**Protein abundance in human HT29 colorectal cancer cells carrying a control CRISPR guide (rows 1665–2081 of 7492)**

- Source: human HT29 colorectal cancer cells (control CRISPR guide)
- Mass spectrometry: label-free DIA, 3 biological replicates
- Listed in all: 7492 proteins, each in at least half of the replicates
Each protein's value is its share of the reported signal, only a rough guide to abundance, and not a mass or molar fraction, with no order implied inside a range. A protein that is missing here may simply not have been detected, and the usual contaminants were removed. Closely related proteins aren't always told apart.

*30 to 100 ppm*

| symbol | protein |
| --- | --- |
| AAAS | Aladin |
| AASDHPPT | L-aminoadipate-semialdehyde dehydrogenase-phosphopantetheinyl transferase |
| AATF | Protein AATF |
| ABHD11 | sn-1-specific diacylglycerol lipase ABHD11 |
| ACOT13 | Acyl-coenzyme A thioesterase 13 |
| ACSL5 | Long-chain-fatty-acid--CoA ligase 5 |
| ACTL6A | Actin-like protein 6A |
| ADRM1 | Proteasomal ubiquitin receptor ADRM1 |
| AGPS | Alkyldihydroxyacetonephosphate synthase, peroxisomal |
| AIP | AH receptor-interacting protein |
| AK4 | Adenylate kinase 4, mitochondrial |
| AKR7A2 | Aflatoxin B1 aldehyde reductase member 2 |
| ALDH2 | Aldehyde dehydrogenase, mitochondrial |
| ALDH3A2 | Aldehyde dehydrogenase family 3 member A2 |
| AMDHD2 | N-acetylglucosamine-6-phosphate deacetylase |
| ANAPC1 | Anaphase-promoting complex subunit 1 |
| AP1G2 | AP-1 complex subunit gamma-like 2 |
| AP1M1 | AP-1 complex subunit mu-1 |
| AP1M2 | AP-1 complex subunit mu-2 |
| AP2M1 | AP-2 complex subunit mu |
| AP3D1 | AP-3 complex subunit delta-1 |
| APEH | Acylamino-acid-releasing enzyme |
| APPL1 | DCC-interacting protein 13-alpha |
| ARF6 | ADP-ribosylation factor 6 |
| ARL1 | ADP-ribosylation factor-like protein 1 |
| ARL2 | ADP-ribosylation factor-like protein 2 |
| ARL8B | ADP-ribosylation factor-like protein 8B |
| ASDURF | ASNSD1 upstream open reading frame protein |
| ASS1 | Argininosuccinate synthase |
| ATAD3B | ATPase family AAA domain-containing protein 3B |
| ATP1B1 | Sodium/potassium-transporting ATPase subunit beta-1 |
| ATP5IF1 | ATPase inhibitor, mitochondrial |
| ATP6V0D1 | V-type proton ATPase subunit d 1 |
| ATP6V1C1 | V-type proton ATPase subunit C 1 |
| ATXN10 | Ataxin-10 |
| AURKB | Aurora kinase B |
| BAG3 | BAG family molecular chaperone regulator 3 |
| BANP | Protein BANP |
| BCL2L1 | Bcl-2-like protein 1 |
| BIN1 | Myc box-dependent-interacting protein 1 |
| BTF3L4 | Transcription factor BTF3 homolog 4 |
| BUD31 | Protein BUD31 homolog |
| BYSL | Bystin |
| CALCOCO2 | Calcium-binding and coiled-coil domain-containing protein 2 |
| CAMK4 | Calcium/calmodulin-dependent protein kinase type IV |
| CARS1 | Cysteine--tRNA ligase, cytoplasmic |
| CCDC25 | Coiled-coil domain-containing protein 25 |
| CCNB1 | G2/mitotic-specific cyclin-B1 |
| CCNT1 | Cyclin-T1 |
| CCZ1B/CCZ1 | Vacuolar fusion protein CCZ1 homolog B |
| CD2AP | CD2-associated protein |
| CDC27 | Cell division cycle protein 27 homolog |
| CDC73 | Parafibromin |
| CDH1 | Cadherin-1 |
| CDIPT | CDP-diacylglycerol--inositol 3-phosphatidyltransferase |
| CDK11B | Cyclin-dependent kinase 11B |
| CDK12 | Cyclin-dependent kinase 12 |
| CDK2 | Cyclin-dependent kinase 2 |
| CFAP20 | Cilia- and flagella-associated protein 20 |
| CFL2 | Cofilin-2 |
| CHERP | Calcium homeostasis endoplasmic reticulum protein |
| CHMP5 | Charged multivesicular body protein 5 |
| CHMP7 | Charged multivesicular body protein 7 |
| CHRAC1 | Chromatin accessibility complex protein 1 |
| CLASP1 | CLIP-associating protein 1 |
| CLIC4 | Chloride intracellular channel protein 4 |
| CMBL | Carboxymethylenebutenolidase homolog |
| CNOT1 | CCR4-NOT transcription complex subunit 1 |
| CNTNAP4 | Contactin-associated protein-like 4 |
| COLGALT1 | Procollagen galactosyltransferase 1 |
| COMMD2 | COMM domain-containing protein 2 |
| COMMD3 | COMM domain-containing protein 3 |
| COPS4 | COP9 signalosome complex subunit 4 |
| COPS5 | COP9 signalosome complex subunit 5 |
| COX6A1 | Cytochrome c oxidase subunit 6A1, mitochondrial |
| CPSF1 | Cleavage and polyadenylation specificity factor subunit 1 |
| CPSF7 | Cleavage and polyadenylation specificity factor subunit 7 |
| CRKL | Crk-like protein |
| CRYZ | Quinone oxidoreductase |
| CRYZL1 | Quinone oxidoreductase-like protein 1 |
| CSK | Tyrosine-protein kinase CSK |
| CSNK2A2 | Casein kinase II subunit alpha' |
| CSRP1 | Cysteine and glycine-rich protein 1 |
| CTU2 | Cytoplasmic tRNA 2-thiolation protein 2 |
| CUL2 | Cullin-2 |
| CYFIP1 | Cytoplasmic FMR1-interacting protein 1 |
| CYP51A1 | Lanosterol 14-alpha demethylase |
| DBI | Acyl-CoA-binding protein |
| DCBLD2 | Discoidin, CUB and LCCL domain-containing protein 2 |
| DCP1A | mRNA-decapping enzyme 1A |
| DCTN3 | Dynactin subunit 3 |
| DCXR | L-xylulose reductase |
| DDX24 | ATP-dependent RNA helicase DDX24 |
| DDX27 | Probable ATP-dependent RNA helicase DDX27 |
| DDX56 | Probable ATP-dependent RNA helicase DDX56 |
| DECR1 | 2,4-dienoyl-CoA reductase [(3E)-enoyl-CoA-producing], mitochondrial |
| DFFA | DNA fragmentation factor subunit alpha |
| DHCR7 | 7-dehydrocholesterol reductase |
| DHX29 | ATP-dependent RNA helicase DHX29 |
| DHX36 | ATP-dependent DNA/RNA helicase DHX36 |
| DIAPH1 | Protein diaphanous homolog 1 |
| DIMT1 | Dimethyladenosine transferase |
| DNAAF5 | Dynein axonemal assembly factor 5 |
| DNAJB11 | DnaJ homolog subfamily B member 11 |
| DNAJC3 | DnaJ homolog subfamily C member 3 |
| DNMBP | Dynamin-binding protein |
| DNTTIP2 | Deoxynucleotidyltransferase terminal-interacting protein 2 |
| DPP3 | Dipeptidyl peptidase 3 |
| DRAP1 | Dr1-associated corepressor |
| DRG2 | Developmentally-regulated GTP-binding protein 2 |
| DUSP11 | RNA/RNP complex-1-interacting phosphatase |
| DYNC1I2 | Cytoplasmic dynein 1 intermediate chain 2 |
| DYNLT1 | Dynein light chain Tctex-type 1 |
| E2F8 | Transcription factor E2F8 |
| ECH1 | Delta(3,5)-Delta(2,4)-dienoyl-CoA isomerase, mitochondrial |
| ECHDC1 | Ethylmalonyl-CoA decarboxylase |
| ECHS1 | Enoyl-CoA hydratase, mitochondrial |
| EHD4 | EH domain-containing protein 4 |
| EIF2A | Eukaryotic translation initiation factor 2A |
| EIF2AK2 | Interferon-induced, double-stranded RNA-activated protein kinase |
| EIF2B1 | Translation initiation factor eIF2B subunit alpha |
| EIF4E2 | Eukaryotic translation initiation factor 4E type 2 |
| ERP44 | Endoplasmic reticulum resident protein 44 |
| EXOSC1 | Exosome complex component CSL4 |
| EXOSC2 | Exosome complex component RRP4 |
| EXOSC4 | Exosome complex component RRP41 |
| EXOSC6 | Exosome complex component MTR3 |
| EXOSC9 | Exosome complex component RRP45 |
| FANCI | Fanconi anemia group I protein |
| FAR1 | Fatty acyl-CoA reductase 1 |
| FASTKD1 | FAST kinase domain-containing protein 1, mitochondrial |
| FBXL6 | F-box/LRR-repeat protein 6 |
| FIP1L1 | Pre-mRNA 3'-end-processing factor FIP1 |
| FLNC | Filamin-C |
| FN3KRP | Ketosamine-3-kinase |
| FOXK1 | Forkhead box protein K1 |
| GALNT1 | Polypeptide N-acetylgalactosaminyltransferase 1 |
| GALNT3 | Polypeptide N-acetylgalactosaminyltransferase 3 |
| GBA1 | Lysosomal acid glucosylceramidase |
| GCSH | Glycine cleavage system H protein, mitochondrial |
| GEMIN5 | Gem-associated protein 5 |
| GFUS | GDP-L-fucose synthase |
| GGCT | Gamma-glutamylcyclotransferase |
| GNAI1 | Guanine nucleotide-binding protein G(i) subunit alpha-1 |
| GNAI3 | Guanine nucleotide-binding protein G(i) subunit alpha-3 |
| GNL1 | Guanine nucleotide-binding protein-like 1 |
| GOLGB1 | Golgin subfamily B member 1 |
| GOLT1B | Vesicle transport protein GOT1B |
| GPRC5A | Retinoic acid-induced protein 3 |
| GPS1 | COP9 signalosome complex subunit 1 |
| GPX8 | Probable glutathione peroxidase 8 |
| GSN | Gelsolin |
| GTPBP8 | GTP-binding protein 8 |
| HADH | Hydroxyacyl-coenzyme A dehydrogenase, mitochondrial |
| HDAC1 | Histone deacetylase 1 |
| HEATR1 | HEAT repeat-containing protein 1 |
| HECTD1 | E3 ubiquitin-protein ligase HECTD1 |
| HEXIM1 | Protein HEXIM1 |
| HGH1 | Protein HGH1 homolog |
| HGS | Hepatocyte growth factor-regulated tyrosine kinase substrate |
| HK1 | Hexokinase-1 |
| HMGA2 | High mobility group protein HMGI-C |
| HMGCS1 | Hydroxymethylglutaryl-CoA synthase, cytoplasmic |
| HMOX2 | Heme oxygenase 2 |
| HNRNPH2 | Heterogeneous nuclear ribonucleoprotein H2 |
| HOMER1 | Homer protein homolog 1 |
| HSPA14 | Heat shock 70 kDa protein 14 |
| HSPA2 | Heat shock-related 70 kDa protein 2 |
| HSPA4L | Heat shock 70 kDa protein 4L |
| HSPBP1 | Hsp70-binding protein 1 |
| IDH2 | Isocitrate dehydrogenase [NADP], mitochondrial |
| IDH3B | Isocitrate dehydrogenase [NAD] subunit beta, mitochondrial |
| IDH3G | Isocitrate dehydrogenase [NAD] subunit gamma, mitochondrial |
| IGF2BP3 | Insulin-like growth factor 2 mRNA-binding protein 3 |
| IK | Protein Red |
| ILKAP | Integrin-linked kinase-associated serine/threonine phosphatase 2C |
| IMP3 | U3 small nucleolar ribonucleoprotein protein IMP3 |
| IPO4 | Importin-4 |
| IST1 | IST1 homolog |
| ITGA2 | Integrin alpha-2 |
| KITLG | Kit ligand |
| KLC1 | Kinesin light chain 1 |
| KLHL42 | Kelch-like protein 42 |
| KRAS | GTPase KRas |
| KYAT3 | Kynurenine--oxoglutarate transaminase 3 |
| LAMB2 | Laminin subunit beta-2 |
| LAMTOR1 | Ragulator complex protein LAMTOR1 |
| LARS2 | Leucine--tRNA ligase, mitochondrial |
| LEMD3 | Inner nuclear membrane protein Man1 |
| LIMA1 | LIM domain and actin-binding protein 1 |
| LIN7C | Protein lin-7 homolog C |
| LRRC20 | Leucine-rich repeat-containing protein 20 |
| LSG1 | Large subunit GTPase 1 homolog |
| LSM12 | Protein LSM12 |
| LUC7L3 | Luc7-like protein 3 |
| LYAR | Cell growth-regulating nucleolar protein |
| LYN | Tyrosine-protein kinase Lyn |
| MAGT1 | Dolichyl-diphosphooligosaccharide--protein glycosyltransferase subunit MAGT1 |
| MAIP1 | m-AAA protease-interacting protein 1, mitochondrial |
| MAK16 | Protein MAK16 homolog |
| MAP1LC3B2/MAP1LC3B | Microtubule-associated protein 1 light chain 3 beta 2 |
| MARCKSL1 | MARCKS-related protein |
| MCM8 | DNA helicase MCM8 |
| MCMBP | Mini-chromosome maintenance complex-binding protein |
| MED10 | Mediator of RNA polymerase II transcription subunit 10 |
| MED12 | Mediator of RNA polymerase II transcription subunit 12 |
| MESD | LRP chaperone MESD |
| MIPEP | Mitochondrial intermediate peptidase |
| MLEC | Malectin |
| MLF2 | Myeloid leukemia factor 2 |
| MMS22L | Protein MMS22-like |
| MMTAG2 | Multiple myeloma tumor-associated protein 2 |
| MPHOSPH10 | U3 small nucleolar ribonucleoprotein protein MPP10 |
| MPST | 3-mercaptopyruvate sulfurtransferase |
| MRM3 | rRNA methyltransferase 3, mitochondrial |
| MRPL11 | Large ribosomal subunit protein uL11m |
| MRPL19 | Large ribosomal subunit protein bL19m |
| MRPL21 | Large ribosomal subunit protein bL21m |
| MRPL38 | Large ribosomal subunit protein mL38 |
| MRPL41 | Large ribosomal subunit protein mL41 |
| MRPL44 | Large ribosomal subunit protein mL44 |
| MRPL47 | Large ribosomal subunit protein uL29m |
| MRPL53 | Large ribosomal subunit protein mL53 |
| MRPL9 | Large ribosomal subunit protein bL9m |
| MRPS10 | Small ribosomal subunit protein uS10m |
| MRPS16 | Small ribosomal subunit protein bS16m |
| MRPS22 | Small ribosomal subunit protein mS22 |
| MRPS5 | Small ribosomal subunit protein uS5m |
| MRPS7 | Small ribosomal subunit protein uS7m |
| MT-ND5 | NADH-ubiquinone oxidoreductase chain 5 |
| MTCH1 | Mitochondrial carrier homolog 1 |
| MTERF3 | Transcription termination factor 3, mitochondrial |
| MTG2 | Mitochondrial ribosome-associated GTPase 2 |
| MTIF2 | Translation initiation factor IF-2, mitochondrial |
| MTOR | Serine/threonine-protein kinase mTOR |
| MYH10 | Myosin-10 |
| MYO6 | Unconventional myosin-VI |
| NCBP1 | Nuclear cap-binding protein subunit 1 |
| NCLN | BOS complex subunit NCLN |
| NCOA5 | Nuclear receptor coactivator 5 |
| NDUFA11 | NADH dehydrogenase [ubiquinone] 1 alpha subcomplex subunit 11 |
| NDUFS8 | NADH dehydrogenase [ubiquinone] iron-sulfur protein 8, mitochondrial |
| NDUFV1 | NADH dehydrogenase [ubiquinone] flavoprotein 1, mitochondrial |
| NIPSNAP2 | Protein NipSnap homolog 2 |
| NOC4L | Nucleolar complex protein 4 homolog |
| NOL7 | U3 small nucleolar RNA-associated protein NOL7 |
| NOP53 | Ribosome biogenesis protein NOP53 |
| NUDT9 | ADP-ribose pyrophosphatase, mitochondrial |
| NUP155 | Nuclear pore complex protein Nup155 |
| NUP37 | Nucleoporin Nup37 |
| NUP54 | Nucleoporin p54 |
| NXN | Nucleoredoxin |
| OGA | Protein O-GlcNAcase |
| OGDH | 2-oxoglutarate dehydrogenase complex component E1 |
| OGFR | Opioid growth factor receptor |
| OSBP | Oxysterol-binding protein 1 |
| OSBPL7 | Oxysterol-binding protein-related protein 7 |
| OSBPL8 | Oxysterol-binding protein-related protein 8 |
| OSTF1 | Osteoclast-stimulating factor 1 |
| PACSIN2 | Protein kinase C and casein kinase substrate in neurons protein 2 |
| PACSIN3 | Protein kinase C and casein kinase substrate in neurons protein 3 |
| PAF1 | RNA polymerase II-associated factor 1 homolog |
| PAFAH1B1 | Platelet-activating factor acetylhydrolase IB subunit beta |
| PAPOLA | Poly(A) polymerase alpha |
| PBDC1 | Protein PBDC1 |
| PDHX | Pyruvate dehydrogenase protein X component, mitochondrial |
| PFKM | ATP-dependent 6-phosphofructokinase, muscle type |
| PGLS | 6-phosphogluconolactonase |
| PGM1 | Phosphoglucomutase-1 |
| PHLDA1 | Pleckstrin homology-like domain family A member 1 |
| PHLDA2 | Pleckstrin homology-like domain family A member 2 |
| PIR | Pirin |
| PLCB3 | 1-phosphatidylinositol 4,5-bisphosphate phosphodiesterase beta-3 |
| PLOD1 | Procollagen-lysine,2-oxoglutarate 5-dioxygenase 1 |
| PLPBP | Pyridoxal phosphate homeostasis protein |
| PNO1 | RNA-binding protein PNO1 |
| PNPO | Pyridoxine-5'-phosphate oxidase |
| POLDIP3 | Polymerase delta-interacting protein 3 |
| POLR2B | DNA-directed RNA polymerase II subunit RPB2 |
| POLR2E | DNA-directed RNA polymerases I, II, and III subunit RPABC1 |
| POLR2F | DNA-directed RNA polymerases I, II, and III subunit RPABC2 |
| POP1 | Ribonucleases P/MRP protein subunit POP1 |
| PPME1 | Protein phosphatase methylesterase 1 |
| PRPSAP2 | Phosphoribosyl pyrophosphate synthase-associated protein 2 |
| PRRC2C | Protein PRRC2C |
| PSMD10 | 26S proteasome non-ATPase regulatory subunit 10 |
| PSMD5 | 26S proteasome non-ATPase regulatory subunit 5 |
| PSPH | Phosphoserine phosphatase |
| PTCD3 | Small ribosomal subunit protein mS39 |
| PTGES2 | Prostaglandin E synthase 2 |
| PWP2 | Periodic tryptophan protein 2 homolog |
| RAB11FIP1 | Rab11 family-interacting protein 1 |
| RALA | Ras-related protein Ral-A |
| RANBP9 | Ran-binding protein 9 |
| RAP1B | Ras-related protein Rap-1b |
| RAPGEF6 | Rap guanine nucleotide exchange factor 6 |
| RAVER1 | Ribonucleoprotein PTB-binding 1 |
| RBFOX2 | RNA binding protein fox-1 homolog 2 |
| RBM12 | RNA-binding protein 12 |
| RBM17 | Splicing factor 45 |
| RBM25 | RNA-binding protein 25 |
| RBP1 | Retinol-binding protein 1 |
| RDX | Radixin |
| REEP6 | Receptor expression-enhancing protein 6 |
| RELA | Transcription factor p65 |
| REXO2 | Oligoribonuclease, mitochondrial |
| RIDA | 2-iminobutanoate/2-iminopropanoate deaminase |
| RMDN1 | Regulator of microtubule dynamics protein 1 |
| RMND1 | Required for meiotic nuclear division protein 1 homolog |
| RNF31 | E3 ubiquitin-protein ligase RNF31 |
| RPA2 | Replication protein A 32 kDa subunit |
| RPAP3 | RNA polymerase II-associated protein 3 |
| RPE | Ribulose-phosphate 3-epimerase |
| RPRD1B | Regulation of nuclear pre-mRNA domain-containing protein 1B |
| RPS27L | Ribosomal protein eS27-like |
| RRAS | Ras-related protein R-Ras |
| RRAS2 | Ras-related protein R-Ras2 |
| RRP12 | RRP12-like protein |
| RTF2 | Replication termination factor 2 |
| RUNX1 | Runt-related transcription factor 1 |
| S100A14 | Protein S100-A14 |
| SARS2 | Serine--tRNA ligase, mitochondrial |
| SCAF8 | SR-related and CTD-associated factor 8 |
| SCP2 | Sterol carrier protein 2 |
| SCRN1 | Secernin-1 |
| SDF2L1 | Stromal cell-derived factor 2-like protein 1 |
| SDF4 | 45 kDa calcium-binding protein |
| SEC23B | Protein transport protein Sec23B |
| SEC23IP | SEC23-interacting protein |
| SEH1L | Nucleoporin SEH1 |
| SEMA7A | Semaphorin-7A |
| SENP3 | Sentrin-specific protease 3 |
| SEPTIN11 | Septin-11 |
| SERPINB1 | Leukocyte elastase inhibitor |
| SETD7 | Histone-lysine N-methyltransferase SETD7 |
| SF3A2 | Splicing factor 3A subunit 2 |
| SF3B5 | Splicing factor 3B subunit 5 |
| SFXN4 | Sideroflexin-4 |
| SGPL1 | Sphingosine-1-phosphate lyase 1 |
| SH3BP1 | SH3 domain-binding protein 1 |
| SH3GL1 | Endophilin-A2 |
| SHANK2 | SH3 and multiple ankyrin repeat domains protein 2 |
| SHPK | Sedoheptulokinase |
| SLC1A3 | Excitatory amino acid transporter 1 |
| SLC25A15 | Mitochondrial ornithine transporter 1 |
| SLC27A2 | Long-chain fatty acid transport protein 2 |
| SLC39A14 | Metal cation symporter ZIP14 |
| SLC4A7 | Sodium bicarbonate cotransporter 3 |
| SLTM | SAFB-like transcription modulator |
| SMARCC2 | SWI/SNF complex subunit SMARCC2 |
| SMARCD2 | SWI/SNF-related matrix-associated actin-dependent regulator of chromatin subfamily D member 2 |
| SMC1A | Structural maintenance of chromosomes protein 1A |
| SMC2 | Structural maintenance of chromosomes protein 2 |
| SMC3 | Structural maintenance of chromosomes protein 3 |
| SMCHD1 | Structural maintenance of chromosomes flexible hinge domain-containing protein 1 |
| SNRPB2 | U2 small nuclear ribonucleoprotein B'' |
| SNX1 | Sorting nexin-1 |
| SNX5 | Sorting nexin-5 |
| SNX6 | Sorting nexin-6 |
| SPAG9 | C-Jun-amino-terminal kinase-interacting protein 4 |
| SPCS2 | Signal peptidase complex subunit 2 |
| SPTLC1 | Serine palmitoyltransferase 1 |
| SQSTM1 | Sequestosome-1 |
| STAG2 | Cohesin subunit SA-2 |
| STAT1 | Signal transducer and activator of transcription 1-alpha/beta |
| STK39 | STE20/SPS1-related proline-alanine-rich protein kinase |
| SUGP1 | SURP and G-patch domain-containing protein 1 |
| SUMO1 | Small ubiquitin-related modifier 1 |
| TACO1 | Translational activator of cytochrome c oxidase 1 |
| TCF25 | Ribosome quality control complex subunit TCF25 |
| TIAL1 | Nucleolysin TIAR |
| TIGAR | Fructose-2,6-bisphosphatase TIGAR |
| TIMELESS | Protein timeless homolog |
| TIMM44 | Mitochondrial import inner membrane translocase subunit TIM44 |
| TJP1 | Tight junction protein 1 |
| TM9SF4 | Transmembrane 9 superfamily member 4 |
| TMED2 | Transmembrane emp24 domain-containing protein 2 |
| TMEM167A | Protein kish-A |
| TNPO3 | Transportin-3 |
| TPD52 | Tumor protein D52 |
| TPP1 | Tripeptidyl-peptidase 1 |
| TPX2 | Targeting protein for Xklp2 |
| TRAPPC3 | Trafficking protein particle complex subunit 3 |
| TRIM47 | E3 ubiquitin-protein ligase TRIM47 |
| TRIP13 | Pachytene checkpoint protein 2 homolog |
| TRMT61A | tRNA (adenine(58)-N(1))-methyltransferase catalytic subunit TRMT61A |
| TSEN34 | tRNA-splicing endonuclease subunit Sen34 |
| TSFM | Elongation factor Ts, mitochondrial |
| TTC1 | Tetratricopeptide repeat protein 1 |
| TXLNA | Alpha-taxilin |
| U2SURP | U2 snRNP-associated SURP motif-containing protein |
| UBE2C | Ubiquitin-conjugating enzyme E2 C |
| UBE2E3 | Ubiquitin-conjugating enzyme E2 E3 |
| UBE2Z | Ubiquitin-conjugating enzyme E2 Z |
| UBQLN1 | Ubiquilin-1 |
| UBR2 | E3 ubiquitin-protein ligase UBR2 |
| UNC45A | Protein unc-45 homolog A |
| UPF2 | Regulator of nonsense transcripts 2 |
| UPP1 | Uridine phosphorylase 1 |
| UQCRQ | Cytochrome b-c1 complex subunit 8 |
| UTP18 | U3 small nucleolar RNA-associated protein 18 homolog |
| UTP4 | U3 small nucleolar RNA-associated protein 4 homolog |
| UTP6 | U3 small nucleolar RNA-associated protein 6 homolog |
| VAMP3 | Vesicle-associated membrane protein 3 |
| VPS16 | Vacuolar protein sorting-associated protein 16 homolog |
| VRK1 | Serine/threonine-protein kinase VRK1 |
| WBP11 | WW domain-binding protein 11 |
| WDCP | WD repeat and coiled-coil-containing protein |
| WDR82 | WD repeat-containing protein 82 |
| XPNPEP1 | Xaa-Pro aminopeptidase 1 |
| YBX3 | Y-box-binding protein 3 |
| YRDC | Threonylcarbamoyl-AMP synthase |
| YY1 | Transcriptional repressor protein YY1 |
| ZC3H15 | Zinc finger CCCH domain-containing protein 15 |
| ZNF326 | DBIRD complex subunit ZNF326 |
| ZNF638 | Zinc finger protein 638 |
| ZYX | Zyxin |